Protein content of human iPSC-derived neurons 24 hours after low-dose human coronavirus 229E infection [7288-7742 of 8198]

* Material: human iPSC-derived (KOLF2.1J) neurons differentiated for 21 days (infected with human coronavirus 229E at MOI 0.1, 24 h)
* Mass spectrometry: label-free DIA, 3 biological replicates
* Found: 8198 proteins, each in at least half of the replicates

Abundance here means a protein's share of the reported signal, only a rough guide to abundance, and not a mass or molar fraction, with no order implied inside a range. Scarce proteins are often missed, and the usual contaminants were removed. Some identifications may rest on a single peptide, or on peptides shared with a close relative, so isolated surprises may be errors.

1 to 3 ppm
Gene name,Accession,Name
A4GALT,Q9NPC4,Lactosylceramide 4-alpha-galactosyltransferase
ABCC10,Q5T3U5,ATP-binding cassette sub-family C member 10
ABHD17A,Q96GS6,Alpha/beta hydrolase domain-containing protein 17A
ABHD2,P08910,Monoacylglycerol lipase ABHD2
ABRAXAS1,Q6UWZ7,BRCA1-A complex subunit Abraxas 1
ACE,P12821,Angiotensin-converting enzyme
ACSF2,Q96CM8,"Medium-chain acyl-CoA ligase ACSF2, mitochondrial"
ADGRA3,Q8IWK6,Adhesion G protein-coupled receptor A3
ADNP2,Q6IQ32,Activity-dependent neuroprotector homeobox protein 2
ADRA2A,P08913,Alpha-2A adrenergic receptor
AGBL5,Q8NDL9,Cytosolic carboxypeptidase-like protein 5
AKAP5,P24588,A-kinase anchor protein 5
ALG14,Q96F25,UDP-N-acetylglucosamine transferase subunit ALG14
ALKBH1,Q13686,Nucleic acid dioxygenase ALKBH1
AMOTL1,Q8IY63,Angiomotin-like protein 1
AMPD3,Q01432,AMP deaminase 3
ANAPC11,Q9NYG5,Anaphase-promoting complex subunit 11
ANKRD11,Q6UB99,Ankyrin repeat domain-containing protein 11
ANKRD24,Q8TF21,Ankyrin repeat domain-containing protein 24
ANKRD34A,Q69YU3,Ankyrin repeat domain-containing protein 34A
ANKRD40,Q6AI12,Ankyrin repeat domain-containing protein 40
ANKRD49,Q8WVL7,Ankyrin repeat domain-containing protein 49
ARHGAP26,Q9UNA1,Rho GTPase-activating protein 26
ARHGEF9,O43307,Rho guanine nucleotide exchange factor 9
ARK2N,Q96B23,Protein ARK2N
ARMCX4,Q5H9R4,Armadillo repeat-containing X-linked protein 4
ARMCX6,Q7L4S7,Protein ARMCX6
ARNT2,Q9HBZ2,Aryl hydrocarbon receptor nuclear translocator 2
ASAP3,Q8TDY4,"Arf-GAP with SH3 domain, ANK repeat and PH domain-containing protein 3"
ASDURF,L0R819,ASNSD1 upstream open reading frame protein
ATG14,Q6ZNE5,Beclin 1-associated autophagy-related key regulator
ATG4C,Q96DT6,Cysteine protease ATG4C
ATP1A2,P50993,Sodium/potassium-transporting ATPase subunit alpha-2
ATXN7L2,Q5T6C5,Ataxin-7-like protein 2
B3GALT1,Q9Y5Z6,"Beta-1,3-galactosyltransferase 1"
B4GALT3,O60512,"Beta-1,4-galactosyltransferase 3"
BAG3,O95817,BAG family molecular chaperone regulator 3
BAG4,O95429,BAG family molecular chaperone regulator 4
BAIAP3,O94812,BAI1-associated protein 3
BANP,Q8N9N5,Protein BANP
BAZ1A,Q9NRL2,Bromodomain adjacent to zinc finger domain protein 1A
BBS4,Q96RK4,BBSome complex member BBS4
BEND4,Q6ZU67,BEN domain-containing protein 4
BICRA,Q9NZM4,BRD4-interacting chromatin-remodeling complex-associated protein
BLOC1S6,Q9UL45,Biogenesis of lysosome-related organelles complex 1 subunit 6
BRF2,Q9HAW0,Transcription factor IIIB 50 kDa subunit
C1GALT1C1,Q96EU7,C1GALT1-specific chaperone 1
CA14,Q9ULX7,Carbonic anhydrase 14
CACNA1A,O00555,Voltage-dependent P/Q-type calcium channel subunit alpha-1A
CACNA1D/CACNA1F/CACNA1S/…,Q01668,Voltage-dependent L-type calcium channel subunit alpha-1D
CACUL1,Q86Y37,CDK2-associated and cullin domain-containing protein 1
CALCOCO1,Q9P1Z2,Calcium-binding and coiled-coil domain-containing protein 1
CASC3,O15234,Protein CASC3
CCDC186,Q7Z3E2,Coiled-coil domain-containing protein 186
CCDC85C,A6NKD9,Coiled-coil domain-containing protein 85C
CCNC,P24863,Cyclin-C
CCNL2,Q96S94,Cyclin-L2
CDAN1,Q8IWY9,Codanin-1
CDC42EP2,O14613,Cdc42 effector protein 2
CDC42SE2,Q9NRR3,CDC42 small effector protein 2
CDH8,P55286,Cadherin-8
CDK18,Q07002,Cyclin-dependent kinase 18
CDK2AP1,O14519,Cyclin-dependent kinase 2-associated protein 1
CDK5R2,Q13319,Cyclin-dependent kinase 5 activator 2
CDK5RAP1,Q96SZ6,Mitochondrial tRNA methylthiotransferase CDK5RAP1
CDKL5,O76039,Cyclin-dependent kinase-like 5
CDKN1C,P49918,Cyclin-dependent kinase inhibitor 1C
CDS1,Q92903,Phosphatidate cytidylyltransferase 1
CEP131,Q9UPN4,Centrosomal protein of 131 kDa
CEP250,Q9BV73,Centrosome-associated protein CEP250
CEP43,O95684,Centrosomal protein 43
CEP57,Q86XR8,Centrosomal protein of 57 kDa
CEP76,Q8TAP6,Centrosomal protein of 76 kDa
CEP85L,Q5SZL2,Centrosomal protein of 85 kDa-like
CERS5,Q8N5B7,Ceramide synthase 5
CHAF1B,Q13112,Chromatin assembly factor 1 subunit B
CHRM2,P08172,Muscarinic acetylcholine receptor M2
CIP2A,Q8TCG1,Protein CIP2A
CIT,O14578,Citron Rho-interacting kinase
CLASRP,Q8N2M8,CLK4-associating serine/arginine rich protein
CLIP4,Q8N3C7,CAP-Gly domain-containing linker protein 4
CLK2,P49760,Dual specificity protein kinase CLK2
CMTM4,Q8IZR5,CKLF-like MARVEL transmembrane domain-containing protein 4
CMTR2,Q8IYT2,Cap-specific mRNA (nucleoside-2'-O-)-methyltransferase 2
CNGA3,Q16281,Cyclic nucleotide-gated channel alpha-3
CNST,Q6PJW8,Consortin
CNTN6,Q9UQ52,Contactin-6
COA5,Q86WW8,Cytochrome c oxidase assembly factor 5
COL4A2,P08572,Collagen alpha-2(IV) chain
COP1,Q8NHY2,E3 ubiquitin-protein ligase COP1
CPNE9,Q8IYJ1,Copine-9
CRB2,Q5IJ48,Protein crumbs homolog 2
CRISPLD1,Q9H336,Cysteine-rich secretory protein LCCL domain-containing 1
CRLF2,Q9HC73,Cytokine receptor-like factor 2
CRLS1,Q9UJA2,Cardiolipin synthase (CMP-forming)
CRY2,Q49AN0,Cryptochrome-2
CSMD2,Q7Z408,CUB and sushi domain-containing protein 2
CUEDC2,Q9H467,CUE domain-containing protein 2
DALRD3,Q5D0E6,DALR anticodon-binding domain-containing protein 3
DCAF10,Q5QP82,DDB1- and CUL4-associated factor 10
DDA1,Q9BW61,DET1- and DDB1-associated protein 1
DDX59,Q5T1V6,Probable ATP-dependent RNA helicase DDX59
DGKB,Q9Y6T7,Diacylglycerol kinase beta
DGKD,Q16760,Diacylglycerol kinase delta
DHDDS,Q86SQ9,Dehydrodolichyl diphosphate synthase complex subunit DHDDS
DIPK1A,Q5T7M9,Divergent protein kinase domain 1A
DIPK2A,Q8NDZ4,Divergent protein kinase domain 2A
DLL4,Q9NR61,Delta-like protein 4
DMAC2,Q9NW81,Distal membrane-arm assembly complex protein 2
DNAAF2,Q9NVR5,Protein kintoun
DNAJA4,Q8WW22,DnaJ homolog subfamily A member 4
DNAJB9,Q9UBS3,DnaJ homolog subfamily B member 9
DNAJC14,Q6Y2X3,DnaJ homolog subfamily C member 14
DNAL1,Q4LDG9,Dynein axonemal light chain 1
DNASE1L1,P49184,Deoxyribonuclease-1-like 1
DNTTIP1,Q9H147,Deoxynucleotidyltransferase terminal-interacting protein 1
DOK6,Q6PKX4,Docking protein 6
DRGX,A6NNA5,Dorsal root ganglia homeobox protein
DSEL,Q8IZU8,Dermatan-sulfate epimerase-like protein
DTWD2,Q8NBA8,tRNA-uridine aminocarboxypropyltransferase 2
DUSP19,Q8WTR2,Dual specificity protein phosphatase 19
DYNLT2B,Q8WW35,Dynein light chain Tctex-type protein 2B
EFR3A,Q14156,Protein EFR3 homolog A
ENOX1,Q8TC92,Ecto-NOX disulfide-thiol exchanger 1
ENPP1,P22413,Ectonucleotide pyrophosphatase/phosphodiesterase family member 1
EPC2,Q52LR7,Enhancer of polycomb homolog 2
EPHA7,Q15375,Ephrin type-A receptor 7
ESS2,Q96DF8,Splicing factor ESS-2 homolog
FABP7,O15540,"Fatty acid-binding protein, brain"
FAM135A,Q9P2D6,Protein FAM135A
FAM193B,Q96PV7,Protein FAM193B
FAM20A,Q96MK3,Pseudokinase FAM20A
FAM241A,Q8N8J7,Uncharacterized protein FAM241A
FARP2,O94887,"FERM, ARHGEF and pleckstrin domain-containing protein 2"
FBH1,Q8NFZ0,F-box DNA helicase 1
FEM1A,Q9BSK4,Protein fem-1 homolog A
FGF18,O76093,Fibroblast growth factor 18
FHL2,Q14192,Four and a half LIM domains protein 2
FPGS,Q05932,"Folylpolyglutamate synthase, mitochondrial"
FSTL1,Q12841,Follistatin-related protein 1
GALR1,P47211,Galanin receptor type 1
GFER,P55789,FAD-linked sulfhydryl oxidase ALR
GIGYF1,O75420,GRB10-interacting GYF protein 1
GKAP1,Q5VSY0,G kinase-anchoring protein 1
GOLM1,Q8NBJ4,Golgi membrane protein 1
GOLM2,Q6P4E1,Protein GOLM2
GOLPH3L,Q9H4A5,Golgi phosphoprotein 3-like
GON4L/YY1AP1,Q3T8J9,GON-4-like protein
GORAB,Q5T7V8,RAB6-interacting golgin
GPC3,P51654,Glypican-3
GPLD1,P80108,Phosphatidylinositol-glycan-specific phospholipase D
GPR180,Q86V85,Integral membrane protein GPR180
GPRC5C,Q9NQ84,G-protein coupled receptor family C group 5 member C
GPRIN2,O60269,G protein-regulated inducer of neurite outgrowth 2
GSTM4,Q03013,Glutathione S-transferase Mu 4
GSTT1,P30711,Glutathione S-transferase theta-1
GTF2IRD1,Q9UHL9,General transcription factor II-I repeat domain-containing protein 1
H2AC4/H2AC6/H2AC25,P04908,Histone H2A type 1-B/E
HAPLN1,P10915,Hyaluronan and proteoglycan link protein 1
HAUS2,Q9NVX0,HAUS augmin-like complex subunit 2
HAUS6,Q7Z4H7,HAUS augmin-like complex subunit 6
HBEGF,Q99075,Proheparin-binding EGF-like growth factor
HERC3,Q15034,Probable E3 ubiquitin-protein ligase HERC3
HERPUD1,Q15011,Homocysteine-responsive endoplasmic reticulum-resident ubiquitin-like domain member 1 protein
HIVEP1,P15822,Zinc finger protein 40
HLA-C,P10321,"HLA class I histocompatibility antigen, C alpha chain"
HOXA1,P49639,Homeobox protein Hox-A1
HOXB5,P09067,Homeobox protein Hox-B5
HS6ST2,Q96MM7,Heparan-sulfate 6-O-sulfotransferase 2
HSF1,Q00613,Heat shock factor protein 1
HSPG2,P98160,Basement membrane-specific heparan sulfate proteoglycan core protein
HTATIP2,Q9BUP3,Protein HTATIP2
IFI16,Q16666,Gamma-interferon-inducible protein 16
IFI27L2,Q9H2X8,Interferon alpha-inducible protein 27-like protein 2
IFNGR1,P15260,Interferon gamma receptor 1
IFT22,Q9H7X7,Intraflagellar transport protein 22 homolog
IFT46,Q9NQC8,Intraflagellar transport protein 46 homolog
IFT88,Q13099,Intraflagellar transport protein 88 homolog
INAFM2,P0DMQ5,Putative transmembrane protein INAFM2
ING2,Q9H160,Inhibitor of growth protein 2
IP6K2,Q9UHH9,Inositol hexakisphosphate kinase 2
IRF2BP2,Q7Z5L9,Interferon regulatory factor 2-binding protein 2
IRS1,P35568,Insulin receptor substrate 1
IRS2,Q9Y4H2,Insulin receptor substrate 2
JADE3,Q92613,Protein Jade-3
JAK2,O60674,Tyrosine-protein kinase JAK2
JPH1,Q9HDC5,Junctophilin-1
JPH3,Q8WXH2,Junctophilin-3
KATNBL1,Q9H079,KATNB1-like protein 1
KCNH1,O95259,Voltage-gated delayed rectifier potassium channel KCNH1
KCNIP1,Q9NZI2,A-type potassium channel modulatory protein KCNIP1
KCNIP4,Q6PIL6,Kv channel-interacting protein 4
KCNJ11,Q14654,ATP-sensitive inward rectifier potassium channel 11
KCNK10,P57789,Potassium channel subfamily K member 10
KCNQ3,O43525,Potassium voltage-gated channel subfamily KQT member 3
KDM3A,Q9Y4C1,Lysine-specific demethylase 3A
KDM6A,O15550,Lysine-specific demethylase 6A
KIF11,P52732,Kinesin-like protein KIF11
KIF2C,Q99661,Kinesin-like protein KIF2C
KIFC3,Q9BVG8,Kinesin-like protein KIFC3
KLHL36,Q8N4N3,Kelch-like protein 36
KLHL5/KLHL1/KLHL4,Q96PQ7,Kelch-like protein 5
KNTC1,P50748,Kinetochore-associated protein 1
LACC1,Q8IV20,Purine nucleoside phosphorylase LACC1
LENG1,Q96BZ8,Leukocyte receptor cluster member 1
LENG9,Q96B70,Leukocyte receptor cluster member 9
LHFPL4,Q7Z7J7,LHFPL tetraspan subfamily member 4 protein
LIMD1,Q9UGP4,LIM domain-containing protein 1
LIN54,Q6MZP7,Protein lin-54 homolog
LIN7B,Q9HAP6,Protein lin-7 homolog B
LOXL1,Q08397,Lysyl oxidase homolog 1
LRIF1,Q5T3J3,Ligand-dependent nuclear receptor-interacting factor 1
LTV1,Q96GA3,Protein LTV1 homolog
LZTS3,O60299,Leucine zipper putative tumor suppressor 3
MAP3K13,O43283,Mitogen-activated protein kinase kinase kinase 13
MARCHF9,Q86YJ5,E3 ubiquitin-protein ligase MARCHF9
MARF1,Q9Y4F3,Meiosis regulator and mRNA stability factor 1
MAVS,Q7Z434,Mitochondrial antiviral-signaling protein
MBD4,O95243,Methyl-CpG-binding domain protein 4
MCRS1,Q96EZ8,Microspherule protein 1
MED11,Q9P086,Mediator of RNA polymerase II transcription subunit 11
MED13L,Q71F56,Mediator of RNA polymerase II transcription subunit 13-like
MED26,O95402,Mediator of RNA polymerase II transcription subunit 26
MEF2A/MEF2D/MEF2C,Q02078,Myocyte-specific enhancer factor 2A
METTL2A/METTL2B,Q96IZ6,tRNA N(3)-cytidine methyltransferase METTL2A
MEX3C,Q5U5Q3,RNA-binding E3 ubiquitin-protein ligase MEX3C
MFSD14A,Q96MC6,Hippocampus abundant transcript 1 protein
MFSD9,Q8NBP5,Major facilitator superfamily domain-containing protein 9
MKI67,P46013,Proliferation marker protein Ki-67
MKLN1,Q9UL63,Muskelin
MMP11,P24347,Stromelysin-3
MOB3C,Q70IA8,MOB kinase activator 3C
MOSPD1,Q9UJG1,Motile sperm domain-containing protein 1
MSL2,Q9HCI7,E3 ubiquitin-protein ligase MSL2
MTF2,Q9Y483,Metal-response element-binding transcription factor 2
MTG2,Q9H4K7,Mitochondrial ribosome-associated GTPase 2
MTHFSD,Q2M296,Methenyltetrahydrofolate synthase domain-containing protein
MTRF1,O75570,"Peptide chain release factor 1, mitochondrial"
MYT1L,Q9UL68,Myelin transcription factor 1-like protein
NAF1,Q96HR8,H/ACA ribonucleoprotein complex non-core subunit NAF1
NAP1L2,Q9ULW6,Nucleosome assembly protein 1-like 2
NAT1,P18440,Arylamine N-acetyltransferase 1
NAT8L,Q8N9F0,N-acetylaspartate synthetase
NATD1,Q8N6N6,Protein NATD1
NBEAL1,Q6ZS30,Neurobeachin-like protein 1
NBR1,Q14596,Next to BRCA1 gene 1 protein
NCAPD3,P42695,Condensin-2 complex subunit D3
NCAPG2,Q86XI2,Condensin-2 complex subunit G2
NCAPH,Q15003,Condensin complex subunit 2
NCOA1,Q15788,Nuclear receptor coactivator 1
NCOA3,Q9Y6Q9,Nuclear receptor coactivator 3
NDFIP2,Q9NV92,NEDD4 family-interacting protein 2
NEDD4,P46934,E3 ubiquitin-protein ligase NEDD4
NEK4,P51957,Serine/threonine-protein kinase Nek4
NFKBIB,Q15653,NF-kappa-B inhibitor beta
NFYA,P23511,Nuclear transcription factor Y subunit alpha
NGDN,Q8NEJ9,Neuroguidin
NLK,Q9UBE8,Serine/threonine-protein kinase NLK
NPRL2,Q8WTW4,GATOR1 complex protein NPRL2
NQO1,P15559,NAD(P)H dehydrogenase [quinone] 1
NSD1,Q96L73,"Histone-lysine N-methyltransferase, H3 lysine-36 specific"
NT5M,Q9NPB1,"5'(3')-deoxyribonucleotidase, mitochondrial"
NTAN1,Q96AB6,Protein N-terminal asparagine amidohydrolase
OGFOD2,Q6N063,2-oxoglutarate and iron-dependent oxygenase domain-containing protein 2
ONECUT1,Q9UBC0,Hepatocyte nuclear factor 6
P3H2,Q8IVL5,Prolyl 3-hydroxylase 2
PAAT,Q9H8K7,ATPase PAAT
PABPC1L2A,Q5JQF8,Polyadenylate-binding protein 1-like 2
PAQR7,Q86WK9,Membrane progestin receptor alpha
PASK,Q96RG2,PAS domain-containing serine/threonine-protein kinase
PCDH11X/PCDH11Y,Q9BZA7,Protocadherin-11 X-linked
PCDHA9,Q9Y5H5,Protocadherin alpha-9
PCDHAC2,Q9Y5I4,Protocadherin alpha-C2
PCNT,O95613,Pericentrin
PDLIM1,O00151,PDZ and LIM domain protein 1
PDZK1,Q5T2W1,Na(+)/H(+) exchange regulatory cofactor NHE-RF3
PEX19,P40855,Peroxisomal biogenesis factor 19
PFKFB3,Q16875,"6-phosphofructo-2-kinase/fructose-2,6-bisphosphatase 3"
PHF12,Q96QT6,PHD finger protein 12
PIGH,Q14442,Phosphatidylinositol N-acetylglucosaminyltransferase subunit H
PLEKHG3,A1L390,Pleckstrin homology domain-containing family G member 3
PLEKHG5,O94827,Pleckstrin homology domain-containing family G member 5
PNCK,Q6P2M8,Calcium/calmodulin-dependent protein kinase type 1B
PNISR,Q8TF01,Arginine/serine-rich protein PNISR
PNMA1,Q8ND90,Paraneoplastic antigen Ma1
PNMA2,Q9UL42,Paraneoplastic antigen Ma2
PNMA6A,P0CW24,Paraneoplastic antigen-like protein 6A
POGLUT3,Q7Z4H8,Protein O-glucosyltransferase 3
POLA1,P09884,DNA polymerase alpha catalytic subunit
POLA2,Q14181,DNA polymerase alpha subunit B
PPM1K,Q8N3J5,Protein phosphatase Mn(2+)-dependent 1K
PPP2R3C,Q969Q6,Serine/threonine-protein phosphatase 2A regulatory subunit B'' subunit gamma
PREX2,Q70Z35,"Phosphatidylinositol 3,4,5-trisphosphate-dependent Rac exchanger 2 protein"
PROM1,O43490,Prominin-1
PROSER1,Q86XN7,Proline and serine-rich protein 1
PRTG,Q2VWP7,Protogenin
PTK2B,Q14289,Protein-tyrosine kinase 2-beta
PYGO2,Q9BRQ0,Pygopus homolog 2
PYROXD1,Q8WU10,Pyridine nucleotide-disulfide oxidoreductase domain-containing protein 1
Q6ZSR9,Q6ZSR9,Uncharacterized protein FLJ45252
QSER1,Q2KHR3,Glutamine and serine-rich protein 1
RAB11FIP1,Q6WKZ4,Rab11 family-interacting protein 1
RAB40B/RAB40C,Q12829,Ras-related protein Rab-40B
RASGRF2,O14827,Ras-specific guanine nucleotide-releasing factor 2
RBIS,Q8N0T1,Ribosomal biogenesis factor
RENBP,P51606,N-acylglucosamine 2-epimerase
RFTN1,Q14699,Raftlin
RFXAP,O00287,Regulatory factor X-associated protein
RGPD2/RGPD1,P0DJD1,RANBP2-like and GRIP domain-containing protein 2
RLF,Q13129,Zinc finger protein Rlf
RNF167,Q9H6Y7,E3 ubiquitin-protein ligase RNF167
RPAP2,Q8IXW5,Putative RNA polymerase II subunit B1 CTD phosphatase RPAP2
RRAGD,Q9NQL2,Ras-related GTP-binding protein D
RRM2,P31350,Ribonucleoside-diphosphate reductase subunit M2
RRN3,Q9NYV6,RNA polymerase I-specific transcription initiation factor RRN3
RUSC2,Q8N2Y8,AP-4 complex accessory subunit RUSC2
RWDD2A,Q9UIY3,RWD domain-containing protein 2A
SALL1,Q9NSC2,Sal-like protein 1
SC5D,O75845,Lathosterol oxidase
SCARB1,Q8WTV0,Scavenger receptor class B member 1
SCG5,P05408,Neuroendocrine protein 7B2
SCML4,Q8N228,Sex comb on midleg-like protein 4
SCRT2,Q9NQ03,Transcriptional repressor scratch 2
SDC2,P34741,Syndecan-2
SDCCAG8,Q86SQ7,Serologically defined colon cancer antigen 8
SDE2,Q6IQ49,Splicing regulator SDE2
SECISBP2,Q96T21,Selenocysteine insertion sequence-binding protein 2
SEMA5B,Q9P283,Semaphorin-5B
SENP2,Q9HC62,Sentrin-specific protease 2
SENP6,Q9GZR1,Sentrin-specific protease 6
SESN1,Q9Y6P5,Sestrin-1
SESN3,P58005,Sestrin-3
SETX,Q7Z333,Probable helicase senataxin
SGCB,Q16585,Beta-sarcoglycan
SH3BP2,P78314,SH3 domain-binding protein 2
SH3RF3,Q8TEJ3,E3 ubiquitin-protein ligase SH3RF3
SIK2,Q9H0K1,Serine/threonine-protein kinase SIK2
SINHCAF,Q9NP50,SIN3-HDAC complex-associated factor
SLC19A1,P41440,Reduced folate transporter
SLC25A35,Q3KQZ1,Solute carrier family 25 member 35
SLC26A2,P50443,Sulfate transporter
SLC29A3,Q9BZD2,Equilibrative nucleoside transporter 3
SLC30A10,Q6XR72,Calcium/manganese antiporter SLC30A10
SLC31A1,O15431,High affinity copper uptake protein 1
SLC35A2,P78381,UDP-galactose translocator
SLC37A1,P57057,Glucose-6-phosphate exchanger SLC37A1
SLC38A10,Q9HBR0,Solute carrier family 38 member 10
SLC4A4,Q9Y6R1,Electrogenic sodium bicarbonate cotransporter 1
SLITRK5,O94991,SLIT and NTRK-like protein 5
SNRNP35,Q16560,U11/U12 small nuclear ribonucleoprotein 35 kDa protein
SP3,Q02447,Transcription factor Sp3
SRRM4,A7MD48,Serine/arginine repetitive matrix protein 4
ST3GAL2,Q16842,"CMP-N-acetylneuraminate-beta-galactosamide-alpha-2,3-sialyltransferase 2"
STARD3,Q14849,StAR-related lipid transfer protein 3
STAT6,P42226,Signal transducer and activator of transcription 6
STK16,O75716,Serine/threonine-protein kinase 16
TAF1C,Q15572,TATA box-binding protein-associated factor RNA polymerase I subunit C
TAF1L/TAF1,Q8IZX4,Transcription initiation factor TFIID subunit 1-like
TANGO2,Q6ICL3,Transport and Golgi organization protein 2 homolog
TBC1D12,O60347,TBC1 domain family member 12
TCEAL7,Q9BRU2,Transcription elongation factor A protein-like 7
TCTN3,Q6NUS6,Tectonic-3
TENM1,Q9UKZ4,Teneurin-1
TEPSIN,Q96N21,AP-4 complex accessory subunit Tepsin
TERF1,P54274,Telomeric repeat-binding factor 1
TESK1,Q15569,Dual specificity testis-specific protein kinase 1
TET3,O43151,Methylcytosine dioxygenase TET3
TFCP2L1,Q9NZI6,Transcription factor CP2-like protein 1
TFDP1/TFDP2,Q14186,Transcription factor Dp-1
TH,P07101,Tyrosine 3-monooxygenase
TIMELESS,Q9UNS1,Protein timeless homolog
TMCC3,Q9ULS5,Transmembrane and coiled-coil domain protein 3
TMEM100,Q9NV29,Transmembrane protein 100
TMEM14B/TMEM14DP,Q9NUH8,Transmembrane protein 14B
TMEM185B/TMEM185A,Q9H7F4,Transmembrane protein 185B
TMEM268,Q5VZI3,Transmembrane protein 268
TMEM47,Q9BQJ4,Transmembrane protein 47
TMEM50B,P56557,Transmembrane protein 50B
TMEM53,Q6P2H8,Transmembrane protein 53
TMEM98,Q9Y2Y6,Transmembrane protein 98
TOP3A,Q13472,DNA topoisomerase 3-alpha
TRIM37,O94972,E3 ubiquitin-protein ligase TRIM37
TRIM65,Q6PJ69,E3 ubiquitin-protein ligase TRIM65
TRIM68,Q6AZZ1,E3 ubiquitin-protein ligase TRIM68
TRIP10,Q15642,Cdc42-interacting protein 4
TRNAU1AP,Q9NX07,tRNA selenocysteine 1-associated protein 1
TSPAN5,P62079,Tetraspanin-5
TSPAN6,O43657,Tetraspanin-6
TSR3,Q9UJK0,18S rRNA aminocarboxypropyltransferase
TTC8,Q8TAM2,Tetratricopeptide repeat protein 8
TTF2,Q9UNY4,Transcription termination factor 2
TTYH2,Q9BSA4,Protein tweety homolog 2
TUBE1,Q9UJT0,Tubulin epsilon chain
TXNIP,Q9H3M7,Thioredoxin-interacting protein
TYRO3,Q06418,Tyrosine-protein kinase receptor TYRO3
TYSND1,Q2T9J0,Peroxisomal leader peptide-processing protease
TYW1,Q9NV66,S-adenosyl-L-methionine-dependent tRNA 4-demethylwyosine synthase TYW1
UBB/UBC,P0CG47,Polyubiquitin-B
UBE2E3,Q969T4,Ubiquitin-conjugating enzyme E2 E3
UNC80,Q8N2C7,Protein unc-80 homolog
UNKL,Q9H9P5,Putative E3 ubiquitin-protein ligase UNKL
USF2/USF1,Q15853,Upstream stimulatory factor 2
USP42,Q9H9J4,Ubiquitin carboxyl-terminal hydrolase 42
USP54,Q70EL1,Ubiquitin carboxyl-terminal hydrolase 54
VPS37B,Q9H9H4,Vacuolar protein sorting-associated protein 37B
WIPF3,A6NGB9,WAS/WASL-interacting protein family member 3
WIPI1,Q5MNZ9,WD repeat domain phosphoinositide-interacting protein 1
WNT5A,P41221,Protein Wnt-5a
WRAP73,Q9P2S5,WD repeat-containing protein WRAP73
XKR8,Q9H6D3,XK-related protein 8
XPA,P23025,DNA repair protein complementing XP-A cells
XYLT2,Q9H1B5,Xylosyltransferase 2
YBX2,Q9Y2T7,Y-box-binding protein 2
YJU2B,P13994,Probable splicing factor YJU2B
ZBED5,Q49AG3,Zinc finger BED domain-containing protein 5
ZBTB14,O43829,Zinc finger and BTB domain-containing protein 14
ZBTB46,Q86UZ6,Zinc finger and BTB domain-containing protein 46
ZBTB47/ZNF652,Q9UFB7,Zinc finger and BTB domain-containing protein 47
ZC3H8,Q8N5P1,Zinc finger CCCH domain-containing protein 8
ZCCHC10,Q8TBK6,Zinc finger CCHC domain-containing protein 10
ZCCHC12,Q6PEW1,Zinc finger CCHC domain-containing protein 12
ZDBF2,Q9HCK1,DBF4-type zinc finger-containing protein 2
ZFAND3,Q9H8U3,AN1-type zinc finger protein 3
ZFC3H1,O60293,Zinc finger C3H1 domain-containing protein
ZFP2/ZNF883/ZNF157/…,Q6ZN57,Zinc finger protein ZFP2
ZFP30,Q9Y2G7,Zinc finger protein 30 homolog
ZFP37,Q9Y6Q3,Zinc finger protein 37 homolog
ZKSCAN8,Q15776,Zinc finger protein with KRAB and SCAN domains 8
ZMAT5,Q9UDW3,Zinc finger matrin-type protein 5
ZNF141/ZNF256/ZNF773/…,Q15928,Zinc finger protein 141
ZNF148,Q9UQR1,Zinc finger protein 148
ZNF189,O75820,Zinc finger protein 189
ZNF195,O14628,Zinc finger protein 195
ZNF250,P15622,Zinc finger protein 250
ZNF256/ZNF211/ZNF773/…,Q9Y2P7,Zinc finger protein 256
ZNF284/ZNF813/ZNF226/…,Q2VY69,Zinc finger protein 284
ZNF382/ZNF567,Q96SR6,Zinc finger protein 382
ZNF384,Q8TF68,Zinc finger protein 384
ZNF451,Q9Y4E5,E3 SUMO-protein ligase ZNF451
ZNF460,Q14592,Zinc finger protein 460
ZNF574,Q6ZN55,Zinc finger protein 574
ZNF592,Q92610,Zinc finger protein 592
ZNF608,Q9ULD9,Zinc finger protein 608
ZNF616,Q08AN1,Zinc finger protein 616
ZNF664,Q8N3J9,Zinc finger protein 664
ZNF668,Q96K58,Zinc finger protein 668
ZNF771,Q7L3S4,Zinc finger protein 771
ZNF773/ZNF419,Q6PK81,Zinc finger protein 773
ZNF805/ZNF264,Q5CZA5,Zinc finger protein 805
ZNF808,Q8N4W9,Zinc finger protein 808
ZNHIT2,Q9UHR6,Zinc finger HIT domain-containing protein 2
ZRSR2P1/ZRSR2,Q15695,U2 small nuclear ribonucleoprotein auxiliary factor 35 kDa subunit-related protein 1
ZSCAN18,Q8TBC5,Zinc finger and SCAN domain-containing protein 18
ZSWIM9,Q86XI8,Uncharacterized protein ZSWIM9
ZZZ3,Q8IYH5,ZZ-type zinc finger-containing protein 3